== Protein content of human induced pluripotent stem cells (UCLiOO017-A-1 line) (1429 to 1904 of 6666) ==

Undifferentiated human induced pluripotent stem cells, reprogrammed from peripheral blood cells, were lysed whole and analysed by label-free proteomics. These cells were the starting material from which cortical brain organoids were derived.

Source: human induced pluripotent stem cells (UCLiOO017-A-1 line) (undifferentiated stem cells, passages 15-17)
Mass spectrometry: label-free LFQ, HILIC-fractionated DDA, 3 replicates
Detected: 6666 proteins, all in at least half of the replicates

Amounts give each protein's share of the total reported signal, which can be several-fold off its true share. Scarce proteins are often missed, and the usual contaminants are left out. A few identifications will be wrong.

rank	gene name	amount (%)	found in
1429	MYO18A	0.014	3/3
1430	DPYSL4	0.014	3/3
1431	COPS8	0.014	3/3
1432	KIF4A	0.014	3/3
1433	GPKOW	0.014	3/3
1434	XRCC1	0.014	3/3
1435	MAP7	0.014	3/3
1436	KYAT3	0.014	3/3
1437	WDR75	0.014	3/3
1438	CNPY2	0.014	3/3
1439	SEC22B	0.014	3/3
1440	ZNF326	0.014	3/3
1441	RBM17	0.014	3/3
1442	CASP3	0.014	3/3
1443	NSF	0.014	3/3
1444	BLM	0.014	3/3
1445	ZNF207	0.014	3/3
1446	DLG1	0.014	3/3
1447	ARHGAP12	0.014	3/3
1448	METTL3	0.014	3/3
1449	SRRM1	0.014	3/3
1450	POLR2C	0.013	3/3
1451	CYFIP2	0.013	3/3
1452	RPE	0.013	3/3
1453	PUM3	0.013	3/3
1454	AP3M1	0.013	3/3
1455	CHAMP1	0.013	3/3
1456	ARHGAP8	0.013	3/3
1457	VAPA	0.013	3/3
1458	NAA10	0.013	3/3
1459	FMC1/LUC7L2	0.013	3/3
1460	CRK	0.013	3/3
1461	DDX23	0.013	3/3
1462	ME2	0.013	3/3
1463	EIF3M	0.013	3/3
1464	FKBP10	0.013	3/3
1465	SNCB	0.013	3/3
1466	EPS15L1	0.013	3/3
1467	HTT	0.013	3/3
1468	SERPINB9	0.013	3/3
1469	RRP1	0.013	3/3
1470	RPL28	0.013	3/3
1471	AP1M2	0.013	3/3
1472	RANBP3	0.013	3/3
1473	GIT1	0.013	3/3
1474	NIF3L1	0.013	3/3
1475	CCDC88C	0.013	3/3
1476	PRIM2	0.013	3/3
1477	CSTF1	0.013	3/3
1478	CAPZB	0.013	3/3
1479	LSR	0.013	3/3
1480	DNAJC5	0.013	3/3
1481	SPTLC1	0.013	3/3
1482	BASP1	0.013	3/3
1483	CHLSN	0.013	3/3
1484	GPD2	0.013	3/3
1485	PHIP	0.013	3/3
1486	ARPP19	0.013	3/3
1487	PPA2	0.013	3/3
1488	COX5B	0.013	3/3
1489	GLOD4	0.013	3/3
1490	PXN	0.013	3/3
1491	METTL2B	0.013	3/3
1492	FBLN1	0.013	3/3
1493	GNAI2	0.013	3/3
1494	AGFG1	0.013	3/3
1495	HSPA14	0.013	3/3
1496	BCAM	0.013	3/3
1497	EPN1	0.013	3/3
1498	ARID1B	0.013	3/3
1499	TPD52	0.013	3/3
1500	UTP6	0.013	3/3
1501	CORO7	0.013	3/3
1502	TNRC6B	0.013	3/3
1503	MAD2L1	0.013	3/3
1504	POLD2	0.013	3/3
1505	ENPP1	0.013	3/3
1506	ZMYM4	0.013	3/3
1507	RRM2	0.013	3/3
1508	NUFIP2	0.013	3/3
1509	CNOT2	0.013	3/3
1510	SAMM50	0.013	3/3
1511	PSMB4	0.013	3/3
1512	UNC45A	0.013	3/3
1513	FLOT1	0.013	3/3
1514	RPRD2	0.013	3/3
1515	ARID3A	0.013	3/3
1516	DDAH2	0.013	3/3
1517	VPS4B	0.013	3/3
1518	LEMD3	0.013	3/3
1519	CDK2	0.013	3/3
1520	GFM1	0.013	3/3
1521	GLG1	0.013	3/3
1522	TOMM34	0.013	3/3
1523	GTF3C4	0.013	3/3
1524	NUP43	0.013	3/3
1525	ASF1A	0.013	3/3
1526	MYCBP	0.013	3/3
1527	RHOG	0.013	3/3
1528	ALDH4A1	0.013	3/3
1529	NANS	0.013	3/3
1530	GPATCH4	0.013	3/3
1531	PITRM1	0.013	3/3
1532	ROCK2	0.013	3/3
1533	BYSL	0.013	3/3
1534	IDH2	0.013	3/3
1535	ATP1B1	0.013	3/3
1536	GRPEL1	0.013	3/3
1537	RNASEH2A	0.013	3/3
1538	PRPSAP2	0.013	3/3
1539	CHAF1B	0.013	3/3
1540	PDHA1	0.013	3/3
1541	CDC42BPB	0.013	3/3
1542	PKP2	0.013	3/3
1543	ATL2	0.013	3/3
1544	AKAP13	0.013	3/3
1545	NAV1	0.013	3/3
1546	OGT	0.012	3/3
1547	ATP2B1	0.012	3/3
1548	PACSIN2	0.012	3/3
1549	SMARCA1	0.012	3/3
1550	VDAC3	0.012	3/3
1551	OSBP	0.012	3/3
1552	GFPT2	0.012	3/3
1553	XPNPEP1	0.012	3/3
1554	RHOT2	0.012	3/3
1555	PAK1	0.012	3/3
1556	HLTF	0.012	3/3
1557	RPL35A	0.012	3/3
1558	ETFB	0.012	3/3
1559	LAMB2	0.012	3/3
1560	MRPL4	0.012	3/3
1561	MPRIP	0.012	3/3
1562	SDF4	0.012	3/3
1563	COPS5	0.012	3/3
1564	RFC3	0.012	3/3
1565	ATP6V1D	0.012	3/3
1566	DCTPP1	0.012	3/3
1567	ARHGAP17	0.012	3/3
1568	LSS	0.012	3/3
1569	KNTC1	0.012	3/3
1570	TMEM256	0.012	3/3
1571	AQR	0.012	3/3
1572	DHFR	0.012	3/3
1573	LRRFIP1	0.012	3/3
1574	WDR3	0.012	3/3
1575	TRIM33	0.012	3/3
1576	PGM3	0.012	3/3
1577	ETFA	0.012	3/3
1578	FLNC	0.012	3/3
1579	SRP54	0.012	3/3
1580	ABCF2	0.012	3/3
1581	SLC25A6	0.012	3/3
1582	DCAF13	0.012	3/3
1583	GNPDA1	0.012	3/3
1584	DDX50	0.012	3/3
1585	MAVS	0.012	3/3
1586	MYO6	0.012	3/3
1587	ELP2	0.012	3/3
1588	UBE2M	0.012	3/3
1589	AP1B1	0.012	3/3
1590	VAPB	0.012	3/3
1591	ATP5MK	0.012	3/3
1592	GMDS	0.012	3/3
1593	GAPVD1	0.012	3/3
1594	MAT2B	0.012	3/3
1595	SUGP1	0.012	3/3
1596	WASHC5	0.012	3/3
1597	MORF4L1	0.012	3/3
1598	USP48	0.012	3/3
1599	EP400	0.012	3/3
1600	CPSF7	0.012	3/3
1601	BANF1	0.012	3/3
1602	TAGLN2	0.012	3/3
1603	RPL36A	0.012	3/3
1604	NDUFB11	0.012	3/3
1605	SNAP23	0.012	3/3
1606	CORO1C	0.012	3/3
1607	DAP3	0.012	3/3
1608	ZCCHC8	0.012	3/3
1609	NAGK	0.012	3/3
1610	HPF1	0.012	3/3
1611	HSPB1	0.012	3/3
1612	PCYOX1	0.012	3/3
1613	MFAP1	0.012	3/3
1614	PTK2	0.012	3/3
1615	NCAPG	0.012	3/3
1616	DIP2B	0.012	3/3
1617	CYP51A1	0.012	3/3
1618	MEPCE	0.012	3/3
1619	IDI1	0.012	3/3
1620	UBXN1	0.012	3/3
1621	BCAP31	0.012	3/3
1622	WIZ	0.012	3/3
1623	SQLE	0.012	3/3
1624	PPID	0.012	3/3
1625	DNAJC9	0.012	3/3
1626	TEX10	0.012	3/3
1627	SUGP2	0.012	3/3
1628	CDC73	0.012	3/3
1629	SPTLC2	0.012	3/3
1630	SLC25A1	0.012	3/3
1631	PLD3	0.012	3/3
1632	ANK3	0.012	3/3
1633	KIFBP	0.012	3/3
1634	HDAC1	0.012	3/3
1635	NXF1	0.012	3/3
1636	CCDC47	0.012	3/3
1637	RAB1B	0.012	3/3
1638	POLR3G	0.012	3/3
1639	NAE1	0.012	3/3
1640	NPLOC4	0.012	3/3
1641	ABT1	0.012	3/3
1642	CPSF3	0.012	3/3
1643	NUDCD2	0.012	3/3
1644	CLPX	0.012	3/3
1645	TPT1	0.012	3/3
1646	FAM98A	0.012	3/3
1647	SMPDL3B	0.011	3/3
1648	ARHGEF16	0.011	3/3
1649	LSM6	0.011	3/3
1650	KIF20B	0.011	3/3
1651	TUBGCP2	0.011	3/3
1652	PBDC1	0.011	3/3
1653	TDRP	0.011	3/3
1654	MGA	0.011	3/3
1655	CFAP298	0.011	3/3
1656	TLN2	0.011	3/3
1657	MYO9B	0.011	3/3
1658	GNL3	0.011	3/3
1659	AACS	0.011	3/3
1660	PRKAR2A	0.011	3/3
1661	KIFC1	0.011	3/3
1662	MCCC2	0.011	3/3
1663	PPP4R3A	0.011	3/3
1664	SORL1	0.011	3/3
1665	SRSF2	0.011	3/3
1666	STRN	0.011	3/3
1667	TXLNA	0.011	3/3
1668	UCK2	0.011	3/3
1669	SRP72	0.011	3/3
1670	GPC4	0.011	3/3
1671	SPC24	0.011	3/3
1672	TECR	0.011	3/3
1673	ARMT1	0.011	3/3
1674	BLMH	0.011	3/3
1675	WDR43	0.011	3/3
1676	NDUFA9	0.011	3/3
1677	NDUFB10	0.011	3/3
1678	SPTBN2	0.011	3/3
1679	TBCE	0.011	3/3
1680	PPME1	0.011	3/3
1681	CERT1	0.011	3/3
1682	PPP2R5D	0.011	3/3
1683	TRAPPC8	0.011	3/3
1684	PCYT1B	0.011	3/3
1685	PCF11	0.011	3/3
1686	COTL1	0.011	3/3
1687	MTOR	0.011	3/3
1688	TOMM40	0.011	3/3
1689	PMPCB	0.011	3/3
1690	NUTF2	0.011	3/3
1691	DFFA	0.011	3/3
1692	RAP1B/RAP1BL	0.011	3/3
1693	ELAC2	0.011	3/3
1694	EXOC4	0.011	3/3
1695	STRN3	0.011	3/3
1696	RBM26	0.011	3/3
1697	CPVL	0.011	3/3
1698	MAPK1	0.011	3/3
1699	NCOR2	0.011	3/3
1700	RPP30	0.011	3/3
1701	ADAM10	0.011	3/3
1702	UCHL5	0.011	3/3
1703	PICALM	0.011	3/3
1704	RAMAC/RAMACL	0.011	3/3
1705	ATP6V1E1	0.011	3/3
1706	ABCF3	0.011	3/3
1707	PFDN5	0.011	3/3
1708	VCAN	0.011	3/3
1709	BDH2	0.011	3/3
1710	PPP1R14B	0.011	3/3
1711	ITGAV	0.011	3/3
1712	YME1L1	0.011	3/3
1713	MAP4K3	0.011	3/3
1714	SPAG7	0.011	3/3
1715	BRD2	0.011	3/3
1716	POLDIP2	0.011	3/3
1717	PTGES3	0.011	3/3
1718	RBM12B	0.011	3/3
1719	UBE3A	0.011	3/3
1720	PRPF31	0.011	3/3
1721	PPP1CC	0.011	3/3
1722	RAI14	0.011	3/3
1723	ZNF217	0.011	3/3
1724	TCEA1	0.011	3/3
1725	RYBP	0.011	3/3
1726	WDR5	0.011	3/3
1727	CAPG	0.011	3/3
1728	BAZ2A	0.011	3/3
1729	NIPBL	0.011	3/3
1730	INCENP	0.011	3/3
1731	PDE12	0.011	3/3
1732	DTYMK	0.011	3/3
1733	ARAP1	0.011	3/3
1734	EPHA1	0.011	3/3
1735	UBE2S	0.011	3/3
1736	VTA1	0.011	3/3
1737	CYCS	0.011	3/3
1738	EIF3K	0.011	3/3
1739	OXCT1	0.011	3/3
1740	WNK1	0.011	3/3
1741	RIMOC1	0.011	3/3
1742	HEBP1	0.011	3/3
1743	CIAO2B	0.011	3/3
1744	OGFOD1	0.011	3/3
1745	TBC1D15	0.011	3/3
1746	RFC2	0.011	3/3
1747	PFDN6	0.011	3/3
1748	SIRT1	0.01	3/3
1749	PHAX	0.01	3/3
1750	OVCA2	0.01	3/3
1751	NDUFV2	0.01	3/3
1752	USP24	0.01	3/3
1753	MAD1L1	0.01	3/3
1754	ZMPSTE24	0.01	3/3
1755	UTP4	0.01	3/3
1756	EWSR1	0.01	3/3
1757	POU5F1	0.01	3/3
1758	CDC42	0.01	3/3
1759	GBF1	0.01	3/3
1760	HDAC7	0.01	3/3
1761	CXADR	0.01	3/3
1762	APPL1	0.01	3/3
1763	MYO1D	0.01	3/3
1764	AIF1L	0.01	3/3
1765	MRPS7	0.01	3/3
1766	ANXA7	0.01	3/3
1767	MLH1	0.01	3/3
1768	SARS2	0.01	3/3
1769	MAPK14	0.01	3/3
1770	BAG3	0.01	3/3
1771	EFL1	0.01	3/3
1772	SLC38A2	0.01	3/3
1773	CKAP2	0.01	3/3
1774	NOC3L	0.01	3/3
1775	RRS1	0.01	3/3
1776	HNRNPLL	0.01	3/3
1777	SMPD4	0.01	3/3
1778	STXBP2	0.01	3/3
1779	WDCP	0.01	3/3
1780	ADD2	0.01	3/3
1781	OCLN	0.01	3/3
1782	UHRF1	0.01	3/3
1783	PGRMC2	0.01	3/3
1784	MYH14	0.01	3/3
1785	SHROOM2	0.01	3/3
1786	CIT	0.01	3/3
1787	FAM50A	0.01	3/3
1788	CDS2	0.01	3/3
1789	GAA	0.01	3/3
1790	SEC13	0.01	3/3
1791	DLAT	0.01	3/3
1792	DNAJC11	0.01	3/3
1793	WTAP	0.01	3/3
1794	DHX38	0.01	3/3
1795	PATL1	0.01	3/3
1796	WDR18	0.01	3/3
1797	ACTR2	0.01	3/3
1798	CSTF2	0.01	3/3
1799	DOCK7	0.01	3/3
1800	HACL1	0.01	3/3
1801	POLR3A	0.01	3/3
1802	SPATS2L	0.01	3/3
1803	TRIP10	0.01	3/3
1804	XPOT	0.01	3/3
1805	UFD1	0.01	3/3
1806	PLXNB2	0.01	3/3
1807	MRPS9	0.01	3/3
1808	SF3B5	0.01	3/3
1809	SFXN1	0.01	3/3
1810	PDCD5	0.01	3/3
1811	SF3B4	0.01	3/3
1812	STT3B	0.01	3/3
1813	TRRAP	0.01	3/3
1814	HMGN5	0.01	3/3
1815	CECR2	0.01	3/3
1816	MRPS27	0.01	3/3
1817	IRGQ	0.01	3/3
1818	SMC6	0.01	3/3
1819	ITPK1	0.01	3/3
1820	ZW10	0.01	3/3
1821	CDC123	0.01	3/3
1822	STAU2	0.01	3/3
1823	YTHDC2	0.01	3/3
1824	CHTF18	0.01	3/3
1825	STX7	0.01	3/3
1826	LSG1	0.01	3/3
1827	HMMR	0.01	3/3
1828	IVD	0.01	3/3
1829	OSBPL1A	0.01	3/3
1830	CUL4B	0.01	3/3
1831	MOB1B/MOB1A	0.01	3/3
1832	ACADSB	0.01	3/3
1833	MARK2	0.01	3/3
1834	RIPK1	0.01	3/3
1835	EEF1E1	0.01	3/3
1836	CDCA8	0.01	3/3
1837	CPOX	0.01	3/3
1838	NQO2	0.0099	3/3
1839	NCKAP1	0.0099	3/3
1840	RABL6	0.0099	3/3
1841	ERGIC1	0.0099	3/3
1842	RIOX1	0.0099	3/3
1843	DHX16	0.0099	3/3
1844	ZRANB2	0.0099	3/3
1845	ATP13A1	0.0099	3/3
1846	CSRP2	0.0099	3/3
1847	PSPH	0.0099	3/3
1848	HINT2	0.0099	3/3
1849	TBC1D4	0.0099	3/3
1850	DCTN4	0.0099	3/3
1851	STXBP1	0.0099	3/3
1852	CTR9	0.0099	3/3
1853	PGLS	0.0099	3/3
1854	USP11	0.0098	3/3
1855	ISYNA1	0.0098	3/3
1856	UBE2A	0.0098	3/3
1857	CSTF3	0.0098	3/3
1858	ARMCX2	0.0098	3/3
1859	UBA3	0.0098	3/3
1860	TCF3	0.0098	3/3
1861	GPATCH8	0.0098	3/3
1862	ECH1	0.0098	3/3
1863	CKS1B	0.0098	2/3
1864	MRPL37	0.0097	3/3
1865	FAM169A	0.0097	3/3
1866	C6orf132	0.0097	3/3
1867	AKAP8	0.0097	3/3
1868	DPM1	0.0097	3/3
1869	SEPTIN10	0.0097	3/3
1870	HIP1	0.0097	3/3
1871	FAM98B	0.0097	3/3
1872	TUBG1/TUBG2	0.0097	3/3
1873	DNAJC13	0.0097	3/3
1874	GNL1	0.0096	3/3
1875	ACAP2	0.0096	3/3
1876	CMAS	0.0096	3/3
1877	NBEA	0.0096	3/3
1878	STT3A	0.0096	3/3
1879	BCAS2	0.0096	3/3
1880	ASPSCR1	0.0096	3/3
1881	CDK12	0.0096	3/3
1882	VPS26A	0.0096	3/3
1883	ROCK1	0.0096	3/3
1884	SEC23A	0.0096	3/3
1885	QPRT	0.0096	3/3
1886	AURKB	0.0096	3/3
1887	TSNAX	0.0096	3/3
1888	DPF2	0.0095	3/3
1889	PCCB	0.0095	3/3
1890	MVD	0.0095	3/3
1891	CRABP2	0.0095	3/3
1892	THOC2	0.0095	3/3
1893	FTL	0.0095	3/3
1894	BUB1	0.0095	3/3
1895	AHCYL1	0.0095	3/3
1896	ABHD12	0.0095	3/3
1897	UBE4B	0.0095	3/3
1898	WDR44	0.0094	3/3
1899	GNA13	0.0094	3/3
1900	GPX8	0.0094	3/3
1901	TRIM2	0.0094	3/3
1902	MT-CO2	0.0094	2/3
1903	PRR12	0.0094	3/3
1904	PAPSS2	0.0094	3/3